Proteins in electrically normal cortex resected from humans with drug-resistant epilepsy

Surgery is an option when epilepsy does not respond to anticonvulsant drugs, and the tissue removed can include regions where seizures begin and regions with no abnormal electrical activity. This material is the electrically normal brain tissue from such patients. It serves as the within-patient reference for the seizure onset zone. Proteins were measured by label-free data-independent LC-MS.

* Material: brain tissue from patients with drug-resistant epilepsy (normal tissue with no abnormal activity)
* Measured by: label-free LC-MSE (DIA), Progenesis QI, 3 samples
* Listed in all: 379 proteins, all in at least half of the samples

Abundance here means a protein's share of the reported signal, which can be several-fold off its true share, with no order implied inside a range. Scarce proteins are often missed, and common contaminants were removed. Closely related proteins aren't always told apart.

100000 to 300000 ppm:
gene name,protein name
HBA1,Hemoglobin subunit alpha
HBB,Hemoglobin subunit beta

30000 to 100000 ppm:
gene name,name
ALB,Albumin

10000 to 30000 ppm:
gene,protein
ACTB/ACTG1,"Actin, cytoplasmic 1"
CKB,Creatine kinase B-type
DPYSL2,Dihydropyrimidinase-related protein 2
GAPDH,Glyceraldehyde-3-phosphate dehydrogenase
HK1,Hexokinase-1
HSPA8,Heat shock cognate 71 kDa protein
MBP,Myelin basic protein
TUBB2A/TUBB2B,Tubulin beta-2A chain

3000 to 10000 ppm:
gene,name
ALDOA,Fructose-bisphosphate aldolase A
ALDOC,Fructose-bisphosphate aldolase C
ATP1A1,Sodium/potassium-transporting ATPase subunit alpha-1
ATP1B1,Sodium/potassium-transporting ATPase subunit beta-1
ATP5F1B,"ATP synthase F(1) complex subunit beta, mitochondrial"
BASP1,Brain acid soluble protein 1
C3,Complement C3
CFL1,Cofilin-1
CLTC,Clathrin heavy chain 1
CNP,"2',3'-cyclic-nucleotide 3'-phosphodiesterase"
DCLK1,Serine/threonine-protein kinase DCLK1
DLAT,"Dihydrolipoyllysine-residue acetyltransferase component of pyruvate dehydrogenase complex, mitochondrial"
DUSP21,Dual specificity protein phosphatase 21
ENO1,Alpha-enolase
ENO2,Gamma-enolase
GAP43,Neuromodulin
GAS2L1,GAS2-like protein 1
GFAP/KRT6A/KRT85/…,Glial fibrillary acidic protein
GNAI1,Guanine nucleotide-binding protein G(i) subunit alpha-1
GNAO1/GNAT2,Guanine nucleotide-binding protein G(o) subunit alpha
GNB1,Guanine nucleotide-binding protein G(I)/G(S)/G(T) subunit beta-1
GOT2,"Aspartate aminotransferase, mitochondrial"
HBD,Hemoglobin subunit delta
HP/HPR,Haptoglobin
IGHG1,Immunoglobulin heavy constant gamma 1
LDHC,L-lactate dehydrogenase C chain
MDH1,"Malate dehydrogenase, cytoplasmic"
MDH2,"Malate dehydrogenase, mitochondrial"
MIF,Macrophage migration inhibitory factor
NEFL,Neurofilament light polypeptide
PEBP1,Phosphatidylethanolamine-binding protein 1
PPIA,Peptidyl-prolyl cis-trans isomerase A
PRDX1,Peroxiredoxin-1
PRDX2,Peroxiredoxin-2
SNCA,Alpha-synuclein
SNCB,Beta-synuclein
SOD1,Superoxide dismutase [Cu-Zn]
STXBP1,Syntaxin-binding protein 1
SYN1,Synapsin-1
TPI1,Triosephosphate isomerase
TUBB,Tubulin beta chain
TUBB3,Tubulin beta-3 chain
TUBB4A,Tubulin beta-4A chain
TUBB4B,Tubulin beta-4B chain
UCHL1,Ubiquitin carboxyl-terminal hydrolase isozyme L1
VAMP2/VAMP3,Vesicle-associated membrane protein 2
YWHAZ/SFN,14-3-3 protein zeta/delta

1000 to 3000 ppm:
symbol,name
ACO2,"Aconitate hydratase, mitochondrial"
ANKRD36/ANKRD36B,Ankyrin repeat domain-containing protein 36A
APOA1,Apolipoprotein A-I
ATP1A2,Sodium/potassium-transporting ATPase subunit alpha-2
ATP1A3,Sodium/potassium-transporting ATPase subunit alpha-3
ATP2B1,Plasma membrane calcium-transporting ATPase 1
ATP5F1A,"ATP synthase F(1) complex subunit alpha, mitochondrial"
ATP5PO,"ATP synthase peripheral stalk subunit OSCP, mitochondrial"
ATP6V1A,V-type proton ATPase catalytic subunit A
ATP6V1B2,"V-type proton ATPase subunit B, brain isoform"
ATP6V1E1,V-type proton ATPase subunit E 1
BLVRB,Flavin reductase (NADPH)
CA1,Carbonic anhydrase 1
CA2,Carbonic anhydrase 2
CADM2,Cell adhesion molecule 2
CAMK2A,Calcium/calmodulin-dependent protein kinase type II subunit alpha
CBR1,Carbonyl reductase [NADPH] 1
CGN,Cingulin
CKMT1A,"Creatine kinase U-type, mitochondrial"
CNTN1,Contactin-1
CRMP1,Dihydropyrimidinase-related protein 1
DBI,Acyl-CoA-binding protein
DNM1,Dynamin-1
DNM2,Dynamin-2
DPYSL3,Dihydropyrimidinase-related protein 3
EEF1A1/EEF1A1P5,Elongation factor 1-alpha 1
EEF1A2,Elongation factor 1-alpha 2
ENO3,Beta-enolase
EPB41L3,Band 4.1-like protein 3
FGA,Fibrinogen alpha chain
FGB,Fibrinogen beta chain
FLT1,Vascular endothelial growth factor receptor 1
GDI1,Rab GDP dissociation inhibitor alpha
GLUD1/GLUD2,"Glutamate dehydrogenase 1, mitochondrial"
GNB2,Guanine nucleotide-binding protein G(I)/G(S)/G(T) subunit beta-2
GNG3,Guanine nucleotide-binding protein G(I)/G(S)/G(O) subunit gamma-3
GOT1,"Aspartate aminotransferase, cytoplasmic"
GPI,Glucose-6-phosphate isomerase
GPM6A,Neuronal membrane glycoprotein M6-a
H2AC7/H2AC4/H2AZ1/…,Histone H2A type 1-D
H4C1,Histone H4
HASPIN,Serine/threonine-protein kinase haspin
HBZ,Hemoglobin subunit zeta
HSP90AA1,Heat shock protein HSP 90-alpha
HSP90AB1,Heat shock protein HSP 90-beta
HSP90AB3P,Putative heat shock protein HSP 90-beta-3
HSPA2,Heat shock-related 70 kDa protein 2
HSPD1,"60 kDa heat shock protein, mitochondrial"
HSPE1,"10 kDa heat shock protein, mitochondrial"
IGHA1,Immunoglobulin heavy constant alpha 1
IGKC,Immunoglobulin kappa constant
IGLL5/IGLC1,Immunoglobulin lambda-like polypeptide 5
INA,Alpha-internexin
KIAA1614,Uncharacterized protein KIAA1614
KLHL7,Kelch-like protein 7
LDHB,L-lactate dehydrogenase B chain
MAP2,Microtubule-associated protein 2
MAP6,Microtubule-associated protein 6
MOG,Myelin-oligodendrocyte glycoprotein
NAPEPLD,N-acyl-phosphatidylethanolamine-hydrolyzing phospholipase D
NCAM1,Neural cell adhesion molecule 1
NEFM,Neurofilament medium polypeptide
NME2/NME2P1/NME1,Nucleoside diphosphate kinase B
NPEPPSL1,Puromycin-sensitive aminopeptidase-like protein
NRXN1,Neurexin-1
NSF,Vesicle-fusing ATPase
PACSIN1,Protein kinase C and casein kinase substrate in neurons protein 1
PARK7,Parkinson disease protein 7
PCMT1,Protein-L-isoaspartate(D-aspartate) O-methyltransferase
PGAM1,Phosphoglycerate mutase 1
PGAM4,Probable phosphoglycerate mutase 4
PGK1,Phosphoglycerate kinase 1
PGK2,Phosphoglycerate kinase 2
PLP1,Myelin proteolipid protein
PRDX5,"Peroxiredoxin-5, mitochondrial"
PRDX6,Peroxiredoxin-6
PRKCA,Protein kinase C alpha type
PRPH,Peripherin
RAB3A,Ras-related protein Rab-3A
RAC1/RAC2/RAC3,Ras-related C3 botulinum toxin substrate 1
SEPHS1,"Selenide, water dikinase 1"
SEPTIN5,Septin-5
SEPTIN7,Septin-7
SERPINA1,Alpha-1-antitrypsin
SLC1A2,Excitatory amino acid transporter 2
SLC1A3,Excitatory amino acid transporter 1
SLC25A6,ADP/ATP translocase 3
SNCG,Gamma-synuclein
STAC3,SH3 and cysteine-rich domain-containing protein 3
STMN1,Stathmin
STX1B,Syntaxin-1B
SYN2,Synapsin-2
SYN3,Synapsin-3
TAC3,Tachykinin-3
TAGLN3,Transgelin-3
TF,Serotransferrin
TNR,Tenascin-R
TPPP,Tubulin polymerization-promoting protein
TUBA1A/TUBA3E,Tubulin alpha-1A chain
TUBA4A,Tubulin alpha-4A chain
TUBB6,Tubulin beta-6 chain
TUBB8,Tubulin beta-8 chain
UBA52/UBB/UBC/…,Ubiquitin-ribosomal protein eL40 fusion protein
UBE2N,Ubiquitin-conjugating enzyme E2 N
UQCRFS1/UQCRFS1P1,"Cytochrome b-c1 complex subunit Rieske, mitochondrial"
USP48,Ubiquitin carboxyl-terminal hydrolase 48
VCAN,Versican core protein
VDAC1,Non-selective voltage-gated ion channel VDAC1
VIM,Vimentin
VSNL1,Visinin-like protein 1
YWHAE,14-3-3 protein epsilon
YWHAG,14-3-3 protein gamma
YWHAQ,14-3-3 protein theta
ZSWIM3,Zinc finger SWIM domain-containing protein 3

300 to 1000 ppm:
symbol,name
A2M,Alpha-2-macroglobulin
ACAT1,"Acetyl-CoA acetyltransferase, mitochondrial"
ACOT7,Cytosolic acyl coenzyme A thioester hydrolase
ACTN1,Alpha-actinin-1
ACTN4,Alpha-actinin-4
ADAMTS6,A disintegrin and metalloproteinase with thrombospondin motifs 6
ADAP1,Arf-GAP with dual PH domain-containing protein 1
ADD1,Alpha-adducin
AK1,Adenylate kinase isoenzyme 1
ALDH5A1,"Succinate-semialdehyde dehydrogenase, mitochondrial"
AMOTL2,Angiomotin-like protein 2
AMPH,Amphiphysin
ANK2,Ankyrin-2
AP2A2,AP-2 complex subunit alpha-2
APAF1,Apoptotic protease-activating factor 1
APOA2,Apolipoprotein A-II
ATP12A,Potassium-transporting ATPase alpha chain 2
ATP1A4,Sodium/potassium-transporting ATPase subunit alpha-4
ATP2B2,Plasma membrane calcium-transporting ATPase 2
ATP6V1B1,"V-type proton ATPase subunit B, kidney isoform"
BAIAP2,BAR/IMD domain-containing adapter protein 2
BCL2L13,Bcl-2-like protein 13
BIN1,Myc box-dependent-interacting protein 1
CADM3,Cell adhesion molecule 3
CALR,Calreticulin
CAMK2B,Calcium/calmodulin-dependent protein kinase type II subunit beta
CAMK2D,Calcium/calmodulin-dependent protein kinase type II subunit delta
CAMK2G,Calcium/calmodulin-dependent protein kinase type II subunit gamma
CAP2,Adenylyl cyclase-associated protein 2
CBR3,Carbonyl reductase [NADPH] 3
CCDC144CP,Putative coiled-coil domain-containing protein 144C
CCDC73,Coiled-coil domain-containing protein 73
CCT2,T-complex protein 1 subunit beta
CD74,HLA class II histocompatibility antigen gamma chain
CDC42EP4,Cdc42 effector protein 4
CFL2,Cofilin-2
CKMT2,"Creatine kinase S-type, mitochondrial"
CNDP2,Cytosolic non-specific dipeptidase
CNRIP1,CB1 cannabinoid receptor-interacting protein 1
COL9A1,Collagen alpha-1(IX) chain
COX4I1,"Cytochrome c oxidase subunit 4 isoform 1, mitochondrial"
CRIP2,Cysteine-rich protein 2
CRYM,Ketimine reductase mu-crystallin
CTNNB1,Catenin beta-1
DDAH1,"N(G),N(G)-dimethylarginine dimethylaminohydrolase 1"
DES,Desmin
DKK3,Dickkopf-related protein 3
DMAP1,DNA methyltransferase 1-associated protein 1
DNM3,Dynamin-3
ECHS1,"Enoyl-CoA hydratase, mitochondrial"
EHD3,EH domain-containing protein 3
ERC1,ELKS/Rab6-interacting/CAST family member 1
FAM120B,Constitutive coactivator of peroxisome proliferator-activated receptor gamma
FAM83F,Protein FAM83F
FGG,Fibrinogen gamma chain
FOXK1,Forkhead box protein K1
FSCN1,Fascin
FYCO1,FYVE and coiled-coil domain-containing protein 1
GAPDHS,"Glyceraldehyde-3-phosphate dehydrogenase, testis-specific"
GBA2,Non-lysosomal glucosylceramidase
GDA,Guanine deaminase
GLS,"Glutaminase kidney isoform, mitochondrial"
GLUL,Glutamine synthetase
GNAS,Guanine nucleotide-binding protein G(s) subunit alpha isoforms XLas
GOLGA8M/GOLGA8IP,Golgin subfamily A member 8M
H2BC15/H2BC12/H2BC11/…,Histone H2B type 1-N
HADHA,"Trifunctional enzyme subunit alpha, mitochondrial"
HBE1,Hemoglobin subunit epsilon
HBG1/HBG2,Hemoglobin subunit gamma-1
HIP1,Huntingtin-interacting protein 1
HNRNPA2B1,Heterogeneous nuclear ribonucleoproteins A2/B1
HSPA12A,Heat shock 70 kDa protein 12A
HSPA1B/HSPA1A,Heat shock 70 kDa protein 1B
HSPA5,Endoplasmic reticulum chaperone BiP
HSPA6/HSPA7,Heat shock 70 kDa protein 6
IFT172,Intraflagellar transport protein 172 homolog
IGHG2,Immunoglobulin heavy constant gamma 2
IGHG3,Immunoglobulin heavy constant gamma 3
IGHM,Immunoglobulin heavy constant mu
IGLC7/IGLC6,Immunoglobulin lambda constant 7
ITIH3,Inter-alpha-trypsin inhibitor heavy chain H3
ITIH5,Inter-alpha-trypsin inhibitor heavy chain H5
KANSL3,KAT8 regulatory NSL complex subunit 3
KDR,Vascular endothelial growth factor receptor 2
KRT8,"Keratin, type II cytoskeletal 8"
LASP1,LIM and SH3 domain protein 1
LDHA,L-lactate dehydrogenase A chain
MARCKS,Myristoylated alanine-rich C-kinase substrate
MIPEP,Mitochondrial intermediate peptidase
MT-CO2,Cytochrome c oxidase subunit 2
MT3,Metallothionein-3
MYH7B,Myosin-7B
MYLK,"Myosin light chain kinase, smooth muscle"
NAPA,Alpha-soluble NSF attachment protein
NAPB,Beta-soluble NSF attachment protein
NDUFS1,"NADH-ubiquinone oxidoreductase 75 kDa subunit, mitochondrial"
NFASC,Neurofascin
NLRP11,"NACHT, LRR and PYD domains-containing protein 11"
OBP2A,Odorant-binding protein 2a
PCSK1N,ProSAAS
PKLR,Pyruvate kinase PKLR
PKM,Pyruvate kinase PKM
POLN,DNA polymerase nu
POTEKP,Putative beta-actin-like protein 3
PPIAL4A,Peptidyl-prolyl cis-trans isomerase A-like 4A
PPP2R1A,Serine/threonine-protein phosphatase 2A 65 kDa regulatory subunit A alpha isoform
PPP3CA,Protein phosphatase 3 catalytic subunit alpha
PRDX3,"Thioredoxin-dependent peroxide reductase, mitochondrial"
PRDX4,Peroxiredoxin-4
PRRT2,Proline-rich transmembrane protein 2
PTPRZ1,Receptor-type tyrosine-protein phosphatase zeta
PURA,Transcriptional activator protein Pur-alpha
QDPR,Dihydropteridine reductase
RAB11FIP1,Rab11 family-interacting protein 1
RAB14,Ras-related protein Rab-14
RAB1A/RAB1C/RAB1B,Ras-related protein Rab-1A
RBMX/RBMXL1,"RNA-binding motif protein, X chromosome"
RTCA,RNA 3'-terminal phosphate cyclase
RTN1,Reticulon-1
RTN4,Reticulon-4
SART3,"Spliceosome associated factor 3, U4/U6 recycling protein"
SEPTIN11/SEPTIN6,Septin-11
SETD6,N-lysine methyltransferase SETD6
SH3GL2,Endophilin-A1
SIRPA,Tyrosine-protein phosphatase non-receptor type substrate 1
SKP1,S-phase kinase-associated protein 1
SLC25A3,Solute carrier family 25 member 3
SNAP91,Clathrin coat assembly protein AP180
SOD2,"Superoxide dismutase [Mn], mitochondrial"
SPTBN4,"Spectrin beta chain, non-erythrocytic 4"
SSBP1,"Single-stranded DNA-binding protein, mitochondrial"
SYT1,Synaptotagmin-1
TANC2,Protein TANC2
TEDC2,Tubulin epsilon and delta complex protein 2
TNNI3K,Serine/threonine-protein kinase TNNI3K
TRIM31,E3 ubiquitin-protein ligase TRIM31
TUBA4B,Tubulin-like protein alpha-4B
TUBB1,Tubulin beta-1 chain
TUBB8B,Tubulin beta 8B
TUFM,"Elongation factor Tu, mitochondrial"
UBA1,Ubiquitin-like modifier-activating enzyme 1
UQCRC1,"Cytochrome b-c1 complex subunit 1, mitochondrial"
VAMP7,Vesicle-associated membrane protein 7
VCP,Transitional endoplasmic reticulum ATPase
VPS50,Syndetin
XIRP1,Xin actin-binding repeat-containing protein 1
YOD1,Ubiquitin thioesterase OTU1
YWHAB,14-3-3 protein beta/alpha
YWHAH,14-3-3 protein eta

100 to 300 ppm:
gene,name
ACTBL2,Beta-actin-like protein 2
ANKRD36C,Ankyrin repeat domain-containing protein 36C
AP2A1,AP-2 complex subunit alpha-1
CAP1,Adenylyl cyclase-associated protein 1
CCDC144BP,Putative coiled-coil domain-containing protein 144B
COX5A,"Cytochrome c oxidase subunit 5A, mitochondrial"
DDX50,ATP-dependent RNA helicase DDX50
EFCAB6,EF-hand calcium-binding domain-containing protein 6
GDI2,Rab GDP dissociation inhibitor beta
GNAI3,Guanine nucleotide-binding protein G(i) subunit alpha-3
GNAT1,Guanine nucleotide-binding protein G(t) subunit alpha-1
GNB4,Guanine nucleotide-binding protein subunit beta-4
HCK,Tyrosine-protein kinase HCK
HK2,Hexokinase-2
HNRNPK,Heterogeneous nuclear ribonucleoprotein K
HSP90AA2P,Heat shock protein HSP 90-alpha A2
HSP90AB2P,Putative heat shock protein HSP 90-beta 2
HSPA1L,Heat shock 70 kDa protein 1-like
ILRUN,Protein ILRUN
LSAMP,Limbic system-associated membrane protein
MAPRE2,Microtubule-associated protein RP/EB family member 2
MAPT,Microtubule-associated protein tau
MT1E/MT2A/MT1G/…,Metallothionein-1E
NEFH,Neurofilament heavy polypeptide
NPM1,Nucleophosmin
NR1I2,Nuclear receptor subfamily 1 group I member 2
NRXN3,Neurexin-3
OXR1,Oxidation resistance protein 1
OXSM,"3-oxoacyl-[acyl-carrier-protein] synthase, mitochondrial"
PDHA1,"Pyruvate dehydrogenase E1 component subunit alpha, somatic form, mitochondrial"
PDHB,"Pyruvate dehydrogenase E1 component subunit beta, mitochondrial"
PDXK,Pyridoxal kinase
PGM1,Phosphoglucomutase-1
POTEE,POTE ankyrin domain family member E
PTGS2,Prostaglandin G/H synthase 2
SEPTIN8,Septin-8
SH3KBP1,SH3 domain-containing kinase-binding protein 1
SLC25A4,ADP/ATP translocase 1
STK25,Serine/threonine-protein kinase 25
TTC9C,Tetratricopeptide repeat protein 9C
TUBA8,Tubulin alpha-8 chain
TUBAL3,Tubulin alpha chain-like 3
UQCRC2,"Cytochrome b-c1 complex subunit 2, mitochondrial"
VCPIP1,Deubiquitinating protein VCPIP1
ZFYVE1,Zinc finger FYVE domain-containing protein 1
ZRANB3,DNA annealing helicase and endonuclease ZRANB3

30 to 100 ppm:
gene name,protein name
CCT5,T-complex protein 1 subunit epsilon
CEND1,Cell cycle exit and neuronal differentiation protein 1
FAHD1,"Oxaloacetate tautomerase FAHD1, mitochondrial"
FER1L4,Fer-1-like protein 4
GNAL,Guanine nucleotide-binding protein G(olf) subunit alpha
IGHG4,Immunoglobulin heavy constant gamma 4
MAP2K1,Dual specificity mitogen-activated protein kinase kinase 1
SUCLG1,"Succinate--CoA ligase [ADP/GDP-forming] subunit alpha, mitochondrial"

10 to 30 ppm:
gene,description
DENND2B,DENN domain-containing protein 2B
GNAI2,Guanine nucleotide-binding protein G(i) subunit alpha-2
KRT7,"Keratin, type II cytoskeletal 7"
STX1A,Syntaxin-1A

Hemoglobin chains and albumin lead the list, so these surgical samples carry a good deal of blood and plasma. Beneath them the profile is clearly brain: the myelin proteins MBP and CNP, GFAP from astrocytes, and neuronal proteins such as STXBP1, alpha- and beta-synuclein, GAP43, UCHL1 and gamma-enolase. Glycolytic enzymes (hexokinase-1, GAPDH, aldolase, triosephosphate isomerase) and creatine kinase B are prominent, as expected for energy-hungry neural tissue.